Saccharomyces cerevisiae SCL1 Proteasome subunit alpha type-1

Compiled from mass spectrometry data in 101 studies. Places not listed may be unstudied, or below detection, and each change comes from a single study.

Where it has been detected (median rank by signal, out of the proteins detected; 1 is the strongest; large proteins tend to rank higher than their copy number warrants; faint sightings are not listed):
- meiotic cells — no. 410 of 2600 (1 study)
- cultured cells — no. 490 of 2900 (88 studies, middle half 420 to 590)
- colonies — no. 660 of 2500 (1 study)

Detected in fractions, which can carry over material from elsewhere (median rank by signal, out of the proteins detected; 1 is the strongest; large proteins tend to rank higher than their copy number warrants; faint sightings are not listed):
- cultured cells, polysome fraction F2 (disomes) — no. 260 of 920 (1 study)
- cultured cells, monosome fraction F1 — no. 280 of 1000 (1 study)
- cultured cells, vacuoles — no. 310 of 1200 (2 studies, 270 to 340)
- cultured cells, soluble fraction — no. 500 of 2700 (3 studies, 360 to 740)
- cultured cells, ribosomes — no. 440 of 1900 (1 study)
- cultured cells, cytosol — no. 530 of 2600 (1 study)
- cultured cells, insoluble fraction — no. 600 of 3000 (2 studies, 500 to 700)
- cultured cells, mitochondria — no. 730 of 2800 (3 studies, 720 to 1200)
- cultured cells, crude membranes — no. 860 of 3500 (1 study)
- cultured cells, nucleus — no. 860 of 3400 (1 study)
- cultured cells, chromatin — no. 970 of 4000 (1 study)

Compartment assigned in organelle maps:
- proteasome — yeast cells
- proteasome catalytic subunit — yeast cells

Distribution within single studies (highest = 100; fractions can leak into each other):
- fractions of cultured cells: whole 100, crude membranes 37, carbonate-washed membranes 19, ER membranes, Rtn1 immunoisolation 14
- fractions of cultured cells: cytosol 100, 1,000 g pellet 54, 3,000 g pellet 44, 6,000 g pellet 34, down to 24,000 g pellet 25

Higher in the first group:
- 42 °C for 60 min vs 25 °C, Hsf1-depleted Msn2/4-deleted cells [Saccharomyces cerevisiae cells]: 1.6-fold (n=3)
- 37 °C for 60 min vs 25 °C, Hsf1-depleted Msn2/4-deleted cells [Saccharomyces cerevisiae cells]: 1.7-fold (n=3)
- Hsf1 depletion with Msn2/Msn4 deletion vs wild type, at 37 °C for 60 min [Saccharomyces cerevisiae cells]: 1.8-fold (n=3)
- 42 °C for 30 min vs 25 °C, Hsf1-depleted Msn2/4-deleted cells [Saccharomyces cerevisiae anchor-away strain cells]: 1.5-fold (n=3)
- 10 h vs 0 h in sporulation medium [diploid SK1 budding yeast cells]: 1.6-fold (n=3)
- desiccated and rehydrated soluble fraction vs total lysate [clarified lysate of Saccharomyces cerevisiae BY4742 cells from log-phase culture]: 1.8-fold (n=3)
- prior heat shock vs no heat shock, 1 h glucose starvation [haploid Saccharomyces cerevisiae cells grown in SCD medium]: 2.2-fold (n=4)
- prior heat shock vs no heat shock, 20 h glucose starvation [haploid Saccharomyces cerevisiae cells grown in SCD medium]: 1.9-fold (n=4)
- prior heat shock vs no heat shock, 1 h glucose starvation with antimycin A [haploid Saccharomyces cerevisiae cells grown in SCD medium]: 1.6-fold (n=4)

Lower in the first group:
- rpn4 deletion vs wild type, both untreated [wild-type Saccharomyces cerevisiae cells grown in SCD medium]: 1.7-fold (n=4)
- 0.45 mM H2O2 (15 min) vs untreated, monosome fraction [sucrose gradient fractions of formaldehyde-crosslinked cytoplasmic extracts from Saccharomyces cerevisiae BY4741 cells]: 1.9-fold (n=4)
- 10 mM 3-AT (15 min) vs untreated, monosome fraction [sucrose gradient fractions of formaldehyde-crosslinked cytoplasmic extracts from Saccharomyces cerevisiae BY4741 cells]: 1.9-fold (n=4)
- oleate vs glucose as carbon source [whole cells of Saccharomyces cerevisiae strain BY4741]: 1.6-fold (n=4)

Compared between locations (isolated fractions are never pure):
- Elo3-isolated ER membranes vs whole cell lysate [Saccharomyces cerevisiae cells expressing Elo3 bait grown in SCD complete medium]: 4.4-fold lower (n=3)
- Rtn1-isolated ER membranes vs whole cell lysate [Saccharomyces cerevisiae cells expressing Rtn1 bait grown in SCD complete medium]: 3.5-fold lower (n=3)